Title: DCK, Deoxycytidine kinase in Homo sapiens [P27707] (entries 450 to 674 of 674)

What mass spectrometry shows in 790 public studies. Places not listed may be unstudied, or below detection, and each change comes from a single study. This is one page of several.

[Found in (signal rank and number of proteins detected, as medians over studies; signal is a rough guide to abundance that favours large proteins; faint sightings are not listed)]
  Flp-In T-REx 293 cells | rank 4300 of 8300 (1 study)
  LM3 cells | rank 3400 of 5300 (1 study)
  BT-20 cells | rank 4200 of 8100 (1 study)
  low-grade serous ovarian carcinoma cell lines | rank 3500 of 5500 (1 study)
  AsPC-1 cells | rank 3500 of 5300 (2 studies, 2700 to 4200)
  pancreatic islets | rank 3900 of 6900 (1 study)
  stem cell-derived cerebral organoids | rank 3500 of 5600 (1 study)
  Hep3B2.1-7 cells | rank 3800 of 6600 (1 study)
  IGROV1 cells | rank 3400 of 5200 (1 study)
  colon mucosa | rank 3300 of 4900 (1 study)
  KM12 cells | rank 3500 of 5500 (2 studies, 2700 to 4400)
  MIA PaCa-2 cells | rank 4000 of 6800 (5 studies, 3100 to 4300)
  cardiac endothelial cells | rank 4400 of 8400 (1 study)
  iPSC-derived astrocytes | rank 4000 of 6800 (2 studies, 3700 to 4300)
  liver endothelial cells | rank 4500 of 8400 (1 study)
  astrocytes (Homo sapiens with Human immunodeficiency virus 1 with Severe acute respiratory syndrome coronavirus 2) | rank 3600 of 5600 (1 study)
  embryoid bodies | rank 4100 of 7200 (1 study)
  lentoid bodies | rank 4600 of 8700 (1 study)
  sperm | rank 4000 of 6800 (2 studies, 2700 to 5400)
  HFFF2 cells | rank 4100 of 6700 (1 study)
  blood outgrowth endothelial cells | rank 4600 of 8300 (1 study)
  trophectoderm-like cells | rank 4700 of 8600 (1 study)
  astrocytes (Homo sapiens with Severe acute respiratory syndrome coronavirus 2) | rank 3800 of 5600 (1 study)
  SNU-423 cells | rank 4100 of 6600 (1 study)
  cardiac organoids | rank 4100 of 6600 (1 study)
  D283 Med cells | rank 5000 of 9600 (1 study)
  cerebral cortex | rank 3800 of 5500 (1 study)
  iPSC-derived retinal pigment epithelium | rank 4500 of 7600 (1 study)
  HPAC cells | rank 4100 of 6100 (1 study)
  hESC-derived organoids | rank 4500 of 7200 (1 study)
  OV81.2 cells | rank 4500 of 7200 (1 study)
  MD55A3 cells | rank 4700 of 7700 (1 study)
  Huh7 cells (Homo sapiens with MERS coronavirus) | rank 4500 of 6900 (1 study)
  PEO1 cells | rank 4300 of 6300 (1 study)
  renal proximal tubular epithelial cells (Homo sapiens with BK polyomavirus) | rank 4700 of 7500 (1 study)
  renal proximal tubular epithelial cells | rank 4800 of 7500 (1 study)
  kidney tubular epithelial cells | rank 5500 of 9200 (1 study)
  prostate cancer organoids | rank 4900 of 7100 (1 study)
  HFFF-TERT fibroblasts (Homo sapiens with Human betaherpesvirus 5) | rank 5300 of 7800 (1 study)
  KYSE-270 cells | rank 5600 of 8300 (1 study)

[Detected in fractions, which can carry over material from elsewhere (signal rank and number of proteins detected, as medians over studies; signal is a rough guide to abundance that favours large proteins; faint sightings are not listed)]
  SU-DHL-5 cells, chromatin | rank 360 of 3400 (1 study)
  Jurkat cells, extracellular vesicles | rank 500 of 3600 (1 study)
  KE-37 cells, centrosomes | rank 670 of 3000 (1 study)
  fibroblasts, cytosol (Homo sapiens with Murine respirovirus) | rank 1400 of 5900 (1 study)
  fibroblasts, cytosol | rank 1400 of 6100 (1 study)
  IMR-90 cells, insoluble fraction | rank 1900 of 7300 (1 study)
  IMR-90 cells, soluble fraction | rank 1800 of 7100 (1 study)

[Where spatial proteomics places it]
  cytosol (UniProt gives nucleus) | U2OS cells, NCI-H2009 cells, Flp-In 293 cells, HEK293 cells, SGBS preadipocytes, THP-1 cells, iNeurons, CFBE41o- cells, A549 cells

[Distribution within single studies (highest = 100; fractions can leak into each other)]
  haematopoietic and lymphoid cancer cell lines 100, biliary tract cancer cell lines 51, kidney cancer cell lines 48, large intestine cancer cell lines 44, down to autonomic ganglia cancer cell lines 24
  Kupffer cells 100, liver sinusoidal endothelial cells 31, hepatic stellate cells 4
  foreskin fibroblasts 100, embryoid bodies 57, induced pluripotent stem cells 49
  RKO cells 100, HT-29 cells 56, induced pluripotent stem cells 37
  foreskin fibroblasts 100, embryoid bodies 62, embryonic stem cells 47
  foreskin fibroblasts 100, embryoid bodies 58, embryonic stem cells 51
  TOM-1 cells cell surface 100, SUP-B15 cells cell surface 61, RS4;11 cells cell surface 54, KOPN-8 cells cell surface 42, down to SEM cells cell surface 20
  ME-1 cells 100, EOL-1 cells 95, SET-2 cells 80, PL-21 cells 73, down to KG-1 cells 19
  SK-MEL-1 cells 100, SH-4 cells 62, RPMI-7951 cells 55, A375 cells 52, down to G-361 cells 35
  SUP-B15 cells 100, COG-LL-355h cells 91, KOPN-8 cells 87, 380 cells 87, down to COG-LL-394h cells 13
  TT cells 100, COR-L24 cells 69, SU.86.86 cells 58, KYSE-270 cells 17
  Jurkat cells 100, SK-N-AS cells 24, CAL-33 cells 24, HEK293T cells 17
  RPE1 cells 100, U2OS cells 90, HCT116 cells 88, HEK293T cells 40
  Hep3B cells 100, HLF cells 81, HLE cells 80, PH5CH hepatocytes 77, down to HuH-1 cells 27
  BLM cells 100, SK-MEL-147 cells 63, LPS141 cells 56, SK-MEL-2 cells 50, down to NCI-H2030 cells 26
  Hep3B cells 100, HLF cells 81, HLE cells 79, PH5CH cells 76, down to HuH-1 cells 27
  NCI-H23 cells culture medium 100, NCI-H1437 cells culture medium 73, NCI-H1975 cells culture medium 46
  fractions of neural stem cells: cytosol 100, whole 76, nucleus 22
  NOMO-1 cells 100, MOLM-16 cells 53, K562 cells 34
  fractions of MDA-MB-231 cells: small extracellular vesicles 100, motile vesicles 38, large extracellular vesicles 32, blebbisomes 26

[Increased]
  22Rv1 prostate cancer cells vs benign RWPE-1 cells, both in MEM, in human 22Rv1 prostate cancer cells vs human RWPE-1 benign prostate epithelial cells: 2.1× (n=3)
  thalidomide-degrader-resistant vs parental, in human A1847 ovarian cancer cells: 2.3× (n=4)
  quiescent (G0) vs cycling (G1), in human acute myeloid leukemia cells sorted by cell-cycle state: 1.5× (n=3)
  HIV-1 and SARS-CoV-2 co-infection vs mock, in primary human brain astrocytes cultured from healthy cortical tissue: 1.3× (n=3)
  3D culture vs 2D culture, in human C3A hepatocellular carcinoma cells: 2.2× (n=3)
  SARS-CoV-2 infection (24 h) vs mock, in human Calu-3 cells: 1.7× (n=3)
  day 70 vs day 0 of differentiation, in human cerebral organoids derived from stem cells: 1.3× (n=4)
  day 120 vs day 0 of differentiation, in human cerebral organoids derived from stem cells: 1.4× (n=4)
  Torin vs DMSO, in cultured human cells (FamC set): 1.4× (n=4)
  embryoid body differentiation vs undifferentiated stem cells, in embryoid bodies differentiated from human H9 embryonic stem cells vs human H9 embryonic stem cells: 1.3× (n=3)
  polychromatophilic stage vs late basophilic stage, in FACS-sorted erythroid cells from in vitro differentiation of human CD34+ hematopoietic stem and progenitor cells: 2.2× (n=4)
  YRDC knockdown vs control knockdown, both in high threonine medium, in human GSC456 glioblastoma stem cells: 1.4× (n=4)
  COX6B1 knockout vs wild type, in human HEK293 cells: 2.3× (n=3)
  ATP5F1B knockout vs wild type, in human HEK293 cells: 1.8× (n=3)
  MG132 vs DMSO in cysteine-free medium, in human HEK293T cells: 1.6× (n=4)
  day 11 vs day 7 of culture, in human hematopoietic stem cells cultured ex vivo: 2.3× (n=4)
  day 1 vs day 0 of neuronal differentiation, in H9 human embryonic stem cells differentiating into induced neurons by NGN2 induction: 3.5× (n=2)
  day 2 vs day 0 of neuronal differentiation, in H9 human embryonic stem cells differentiating into induced neurons by NGN2 induction: 3.9× (n=2)
  day 4 vs day 0 of neuronal differentiation, in H9 human embryonic stem cells differentiating into induced neurons by NGN2 induction: 2.6× (n=2)
  day 6 vs day 0 of neuronal differentiation, in H9 human embryonic stem cells differentiating into induced neurons by NGN2 induction: 2.3× (n=2); this study has 5 more such comparisons
  JC polyomavirus infection (day 14) vs mock infection, in small extracellular vesicles from the supernatant of human iPSC-derived astrocytes: 1.7× (n=4)
  JC polyomavirus infection (day 21) vs mock infection, in small extracellular vesicles from the supernatant of human iPSC-derived astrocytes: 2.6× (n=4)
  day 3 of neuronal differentiation vs undifferentiated iPSCs, in human KOLF2.1J iPSCs differentiated into neurons in culture: 1.5× (n=5)
  day 1 vs day 0 of doxycycline-induced NGN3 differentiation, in human NGN3-inducible iPSC-derived neurons (NGN3m line) differentiated in culture: 1.7× (n=3)
  hepatocellular carcinoma tumor vs adjacent non-tumor tissue, in liver tissue from patients with hepatocellular carcinoma: 2× (n=124)
  lymphocyte-rich hepatocellular carcinoma vs adjacent normal tissue, in formalin-fixed paraffin-embedded liver tissue from patients with hepatocellular carcinoma: 3.4× (n=13)
  LNCaP prostate cancer cells vs benign RWPE-1 cells, both in MEM, in human LNCaP prostate cancer cells vs human RWPE-1 benign prostate epithelial cells: 2.8× (n=3)
  lung tumor vs normal tumor-adjacent tissue, in lung tissue of non-small cell lung cancer patients: 1.6× (n=25)
  Melbourne Medium vs conventional DMEM, both in 2D culture, in human MDA-MB-231 breast cancer cells: 1.8× (n=4)
  M1 polarization (LPS + IFN-gamma) vs M2 polarization (IL-4 + IL-13), in in vitro polarized macrophages derived from blood monocytes of healthy donors: 1.9× (n=3)
  5 uM brequinar (7 days) vs DMSO, in human PaTu-8902 pancreatic cancer cells: 1.6× (n=3)
  48 h after enzymatic dissociation vs undissociated monolayer, in human induced pluripotent stem cell-derived retinal pigment epithelium monolayers: 1.6× (n=3)
  enlarged cells vs contact-inhibited cells, both in palbociclib for 6 days, in human RPE1 cells arrested in G1 with palbociclib: 1.5× (n=3)
  2 days after wounding vs 1 day after wounding, in full-thickness skin biopsies from leg wounds of healthy older adults: 1.3× (n=14)
  7 days after wounding vs 1 day after wounding, in full-thickness skin biopsies from leg wounds of healthy older adults: 1.3× (n=14)
  4 days vs 0 min of differentiation, in human pluripotent stem cells differentiating into cerebral organoids: 1.3× (n=4)
  8 days vs 0 min of differentiation, in human pluripotent stem cells differentiating into cerebral organoids: 1.4× (n=4)
  type B3 thymoma vs type A thymoma, in human thymus tissue: 7.4× (n=5)
  hTERT and SV40 T antigen immortalized vs parental, in human TIG-3 diploid fibroblasts and lines derived from them: 1.8× (n=4)

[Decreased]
  6 Gy irradiation (48 h) vs untreated, in PBRM1 knockout cells, in human 1BR3-hTERT immortalized fibroblasts: 1.8× (n=2)
  bleomycin (60 ug/mL, 72 h) vs DMSO control, in human A549 lung adenocarcinoma cells: 1.6× (n=5)
  dexamethasone (1 µM, 48 h) vs untreated, in human A549 lung adenocarcinoma cells: 1.8× (n=4)
  EBV infection (2 days) vs uninfected, in primary B cells isolated from human peripheral blood and cultured: 2.1× (n=3)
  EBV infection (4 days) vs uninfected, in primary B cells isolated from human peripheral blood and cultured: 4.3× (n=3)
  EBV infection (7 days) vs uninfected, in primary B cells isolated from human peripheral blood and cultured: 4.7× (n=3)
  EBV infection (14 days) vs uninfected, in primary B cells isolated from human peripheral blood and cultured: 5.7× (n=3)
  EBV infection (28 days) vs uninfected, in primary B cells isolated from human peripheral blood and cultured: 6.7× (n=3)
  differentiated cells vs stem cells, in differentiated epithelial cells of human colon organoids grown in vitro vs stem cells of human colon organoids grown in vitro: 1.6× (n=3)
  everolimus vs DMSO, in CT5-3hTERT cancer-associated fibroblast spheroids: 1.7× (n=3)
  omipalisib vs DMSO, in CT5-3hTERT cancer-associated fibroblast spheroids: 1.6× (n=3)
  FBL knockdown vs scrambled control, 96 h, in cultured human cells: 1.3× (n=3)
  STM METTL3 inhibitor vs DMSO, in cultured human cells: 1.9× (n=4)
  conversion into adipocyte-like cells vs non-converted fibroblasts, in normal human dermal fibroblasts cultured in vitro: 14× (n=6)
  gefitinib-resistant HCC827/GR vs parental HCC827, in human HCC827 lung adenocarcinoma cells: 1.5× (n=3)
  MG132 (from 2 h after infection) vs no MG132, in vaccinia virus infection at 12 h, in human HFFF-TERT fibroblasts: 1.3× (n=3)
  venetoclax-azacitidine resistant subline vs parental, in human HL-60 acute myeloid leukemia cells: 1.7× (n=4)
  narciclasine (24 h) vs DMSO, in human HMC3 microglial cells: 1.6× (n=3)
  Torin2 (24 h) vs DMSO, in human HMC3 microglial cells: 1.9× (n=3)
  RSL3 vs vehicle (DMSO), in human HT-1080 fibrosarcoma cells: 1.4× (n=3)
  ionizing radiation-induced senescence vs proliferating cells, in human hTERT RPE-1 retinal pigment epithelial cells: 4.5× (n=4)
  day 7 vs day 0 of differentiation, in human imBMEP-A immortalized bone marrow erythroid progenitor cells: 4.5× (n=8)
  replicative senescent vs proliferative, in NP-40-insoluble fraction of human IMR90 lung fibroblasts: 1.5× (n=4)
  replicative senescent vs proliferative, in NP-40-soluble fraction of human IMR90 lung fibroblasts: 1.6× (n=4)
  Inflachromene (5 days) vs untreated, in proliferative early-passage human IMR90 lung fibroblasts: 2.9× (n=3)
  serum starvation (0.01% FBS, 1 day) vs complete medium, in proliferative early-passage human IMR90 lung fibroblasts: 2.7× (n=3)
  day 60 vs day 5 of maturation, wild type, in human iPSC-derived cardiomyocytes: 2.6× (n=3)
  day 7 of neuronal differentiation vs undifferentiated iPSCs, in human KOLF2.1J iPSCs differentiated into neurons in culture: 1.8× (n=5)
  day 5 vs day 3 of doxycycline-induced NGN3 differentiation, in human NGN3-inducible iPSC-derived neurons (NGN3m line) differentiated in culture: 2× (n=3)
  day 7 of differentiation vs day 0 iPSCs, in human Ff-I01 iPSCs differentiated into hepatocyte-like cells in 2D culture: 1.3× (n=3)
  day 9 of differentiation vs day 0 iPSCs, in human Ff-I01 iPSCs differentiated into hepatocyte-like cells in 2D culture: 1.4× (n=3)
  day 11 of differentiation vs day 0 iPSCs, in human Ff-I01 iPSCs differentiated into hepatocyte-like cells in 2D culture: 1.7× (n=3)
  day 13 of differentiation vs day 0 iPSCs, in human Ff-I01 iPSCs differentiated into hepatocyte-like cells in 2D culture: 2.9× (n=3); this study has 2 more such comparisons
  apical-out suspension culture vs Matrigel culture, both in differentiation medium for 6 days, in human jejunal enteroids derived from adult stem cells: 4.6× (n=4)
  differentiation day 2 (48 h) vs proliferating myoblasts (day -1), in immortalized human KM155C25 skeletal muscle satellite cells: 1.4× (n=3)
  differentiation day 3 (72 h) vs proliferating myoblasts (day -1), in immortalized human KM155C25 skeletal muscle satellite cells: 1.6× (n=3)
  differentiation day 4 (96 h) vs proliferating myoblasts (day -1), in immortalized human KM155C25 skeletal muscle satellite cells: 1.8× (n=3)
  10 nM R1881 vs ethanol vehicle, in human LNCaP cells grown in charcoal-stripped serum medium: 1.7× (n=3)
  day 15 of differentiation vs day 0, wild type, in human LUHMES cells differentiated towards neurons in culture: 2.1× (n=3)
  M1 macrophages vs monocytes, in monocyte-derived myeloid cells from healthy human blood donors vs monocytes from healthy human blood donors: 1.9× (n=3)
  M2 macrophages vs monocytes, in monocyte-derived myeloid cells from healthy human blood donors vs monocytes from healthy human blood donors: 3.5× (n=3)
  palbociclib (7 days) vs DMSO, in serum-containing medium, in human MDA-MB-231 breast cancer cells: 1.5× (n=2)
  palbociclib (7 days) vs DMSO, serum-free medium for the last 24 h, in human MDA-MB-231 breast cancer cells: 1.5× (n=3)
  palbociclib (7 days) vs DMSO, in serum-free culture medium of human MDA-MB-231 breast cancer cells: 1.7× (n=3)
  BCL2 inhibitor (72 h) vs DMSO, in human high-grade serous ovarian cancer cells: 1.6× (n=3)
  MEK inhibitor (72 h) vs DMSO, in human high-grade serous ovarian cancer cells: 1.5× (n=3)
  5 uM brequinar (24 h) vs DMSO, in human PaTu-8988T pancreatic cancer cells: 1.3× (n=3)
  compound T (48 h) vs DMSO, in human PC3 cells: 1.6× (n=3)
  palbociclib 6 days vs 2 days, in human RPE1 cells arrested in G1 with palbociclib: 1.4× (n=3)
  rosiglitazone vs DMSO (8 days), in in vitro differentiated human SGBS adipocytes: 1.8× (n=3)
  10 µM TBBPA vs DMSO (8 days), in in vitro differentiated human SGBS adipocytes: 1.7× (n=4)
  10 µM TBBPS vs DMSO (8 days), in in vitro differentiated human SGBS adipocytes: 1.6× (n=4)
  retinoic acid in 10% FBS for 6 days vs undifferentiated, in human SH-SY5Y neuroblastoma cells: 1.6× (n=3)
  retinoic acid then retinoic acid plus TPA in 10% FBS for 6 days vs undifferentiated, in human SH-SY5Y neuroblastoma cells: 1.7× (n=3)
  differentiation for 10 days vs undifferentiated, wild type, in human SH-SY5Y neuroblastoma cells: 3.3× (n=3)
  MZ1-resistant vs parental, in human SUM159 breast cancer cells: 2.4× (n=4)
  chronic vs acute stimulation at day 6, in in vitro stimulated primary human T cells: 3× (n=3)
  chronic vs acute stimulation at day 8, in in vitro stimulated primary human T cells: 3.9× (n=3)
  PMA-differentiated M0 macrophages vs undifferentiated THP-1 monocytes, in PMA-differentiated human THP-1 macrophages vs human THP-1 cells: 3× (n=3)
  c-Myc transformed vs immortalized parent line, in human TIG-3 diploid fibroblasts and lines derived from them: 1.7× (n=4)
  H-RAS G12V transformed vs immortalized parent line, in human TIG-3 diploid fibroblasts and lines derived from them: 1.6× (n=4)
  1 mM glyoxal (48 h) vs untreated, in primary human umbilical vein endothelial cells (HUVEC): 1.6× (n=4)
  TA shRNA knockdown vs no knockdown, both with doxycycline for 9 days, in human WaGa Merkel cell carcinoma cells: 1.5× (n=3)
  TA shRNA knockdown vs wild type (10 days), in human WaGa Merkel cell carcinoma cells: 1.8× (n=3)
  etoposide-resistant WERI-ETOR vs parental WERI-RB1, in human WERI-RB1 retinoblastoma cells: 2.1× (n=5)
  aging vs control, in human WI-38 fibroblast cells: 3.7×

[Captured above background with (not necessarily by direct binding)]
  probe 5b (2 µM, 1 h) vs DMSO, in probe-labelled proteins enriched by NeutrAvidin pull-down from human Jurkat cells: 3.6× (n=3)
  probe 5f (2 µM, 1 h) vs DMSO, in probe-labelled proteins enriched by NeutrAvidin pull-down from human Jurkat cells: 2.7× (n=3)
  OP-1 probe (10 µM) vs null probe (20 µM), in biotin-azide Neutravidin pull-downs of photo-crosslinked probe-labelled proteins from human SJSA-1 cells: quantified only in OP-1 probe (n=4)
  anti-SUMO2/3 IP vs control IgG IP, in wild-type cells, in immunoprecipitates from human U2OS cells: quantified only in WT SUMO2/3 IP (n=3)
  GFP-VPS4a pull-down vs GFP control pull-down, in anti-GFP pull-downs from human U2OS cells: 2.8× (n=3)
  surface-biotinylated capture vs control capture, normoxia, in streptavidin pull-downs from human U87MG glioma cells: 4.1× (n=3)
  endocytosed biotinylated capture vs control capture, normoxia, in streptavidin pull-downs from human U87MG glioma cells: 3.2× (n=3)
  endocytosed biotinylated capture vs control capture, hypoxia, in streptavidin pull-downs from human U87MG glioma cells: 2.8× (n=3)

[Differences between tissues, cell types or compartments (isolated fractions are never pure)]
  immune-enriched vs tumor-enriched cellular neighborhood, in archival FFPE triple-negative breast cancer tissue, laser-microdissected cellular neighborhoods: 2.4× higher (n=4)
  nucleus vs cytosol, resting cells, in Homo sapiens CD4+ T cells: 5.9× lower (n=3)
  membrane/organelle fraction vs cytosol, resting cells, in Homo sapiens CD4+ T cells: 3.6× lower (n=3)
  CD8+ T cells vs B cells, in Homo sapiens: 2.3× lower (n=4)
  cultured fibroblasts vs cultured keratinocytes, in Homo sapiens: 6.9× higher (n=5)
  exomeres vs extracellular vesicle pellet, 2D culture, in conditioned medium of human DiFi colorectal cancer cells: 9.5× lower (n=3)
  supermeres vs extracellular vesicle pellet, 2D culture, in conditioned medium of human DiFi colorectal cancer cells: quantified only in EV pellet 2D (n=3)
  fibroblasts vs iPSCs, in Homo sapiens: 2.1× higher (n=3)
  foreskin fibroblasts vs H9 embryonic stem cells, in Homo sapiens: 2.1× higher (n=3)
  foreskin fibroblasts vs HS980 embryonic stem cells, in Homo sapiens: 1.9× higher (n=3)
  nuclear fraction vs cytoplasmic fraction, in Homo sapiens HEK293F cells: 2.6× lower (n=4)
  microsomes vs cell lysate, in human HEK293T cells expressing cleavable epitope-tagged REEP5: 1.5× lower (n=3)
  HepG2 cells vs PH5CH hepatocytes, in Homo sapiens: 2.2× lower (n=3)
  HT-29 cells vs iPSCs, in Homo sapiens: 1.5× higher (n=3)
  hiPS cells vs HEK293 cells, both carrying inducible KRAB-dCas9, in Homo sapiens: 2.2× lower (n=3)
  KURAMOCHI vs NIHOVCAR3 cells, in Homo sapiens: 2.2× lower (n=6)
  KURAMOCHI vs CAOV3 cells, in Homo sapiens: 1.9× lower (n=6)
  MoVes vs small EVs, in extracellular vesicles from human MDA-MB-231 breast cancer cells: 2.5× lower (n=3)
  nucleus vs whole cell input, in human neural stem cells: 3.5× lower (n=4)
  nucleus vs cytosol, in human neural stem cells: 4.6× lower (n=4)
  RKO cells vs iPSCs, in Homo sapiens: 2.6× higher (n=3)
  skull vs pelvis, in Homo sapiens: 1.5× lower (n=15)

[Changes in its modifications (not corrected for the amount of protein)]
  K121 acetylation (P27707): HDAC3 knockout with catalytically inactive HDAC3 vs wild type, in human HAP1 cells: 1.8× lower (n=3)
  K245 acetylation (P27707): HDAC3 knockout with catalytically inactive HDAC3 vs wild type, in human HAP1 cells: 1.4× lower (n=3)
  S11 phosphorylation (P27707): 30 min anti-IgM stimulation vs unstimulated, both with DMSO solvent, in human BL-2 Burkitt lymphoma cells: 2.5× higher (n=2)
  S11 phosphorylation (P27707): 10% serum (10 min) vs untreated, in human cardiac myocytes (HCM) in culture: 3.7× higher (n=4)
  S11 phosphorylation (P27707): 10% serum (10 min) vs untreated, in human DLD-1 cells: 4.7× higher (n=4)
  S11 phosphorylation (P27707): Salmonella infection (30 min) vs uninfected, in human HCT116 cells: 1.8× higher (n=3)
  S11 phosphorylation (P27707): Salmonella infection for 2 h vs 30 min, in human HCT116 cells: 1.7× lower (n=3)
  S11 phosphorylation (P27707): okadaic acid vs untreated, in human retinal pigment epithelial cells: 1.3× higher (n=3)
  S11 phosphorylation (P27707): DYRK1B-SFB overexpression (doxycycline, 36 h) vs DYRK1B control line, in human RPE1 epithelial cells: 1.5× higher (n=2)
  S11 phosphorylation (P27707): DYRK1A(WT)-SFB overexpression vs parental, in human RPE-1 retinal pigment epithelial cells: 2.2× lower (n=4)
  S11 phosphorylation (P27707): kinase-dead DYRK1A(K188R)-SFB vs wild-type DYRK1A-SFB overexpression, in human RPE-1 retinal pigment epithelial cells: 2.2× higher (n=4)
  S11 phosphorylation (P27707): SCF (8 min) vs untreated, in human skin-derived mast cells cultured from skin: 4.9× higher (n=3)
  S11 phosphorylation (P27707): SCF (30 min) vs untreated, in human skin-derived mast cells cultured from skin: 8.1× higher (n=3)
  S11 phosphorylation (P27707): SCF (8 min) vs untreated, in human skin-derived mast cells cultured from foreskin tissue: 4.9× higher (n=3)
  S11 phosphorylation (P27707): SCF (30 min) vs untreated, in human skin-derived mast cells cultured from foreskin tissue: 8.1× higher (n=3)
  S15 phosphorylation (P27707): vvDD-IL2 vaccinia virus infection vs mock, in human PANC-1 pancreatic carcinoma cells: 3.3× higher (n=4)
  S15 phosphorylation (P27707): USP7 inhibitor (2 h) vs untreated, in human retinal pigment epithelial cells: 1.4× higher (n=3)
  S15 phosphorylation (P27707): okadaic acid vs untreated, in human retinal pigment epithelial cells: 1.4× higher (n=3)
  S15 phosphorylation (P27707): DYRK1A(WT)-SFB overexpression vs parental, in human RPE-1 retinal pigment epithelial cells: 2.1× lower (n=4)
  S15 phosphorylation (P27707): kinase-dead DYRK1A(K188R)-SFB vs wild-type DYRK1A-SFB overexpression, in human RPE-1 retinal pigment epithelial cells: 1.8× higher (n=4)
  S74 phosphorylation (P27707): RICTOR shRNA vs scrambled shRNA, both not irradiated, in human ACHN kidney cancer cells with RICTOR shRNA vs human ACHN kidney cancer cells with scrambled shRNA: 2.9× higher (n=4)
  S74 phosphorylation (P27707): 10 µM L41 (72 h) vs untreated, in human U251 glioblastoma cells: 1.9× higher (n=4)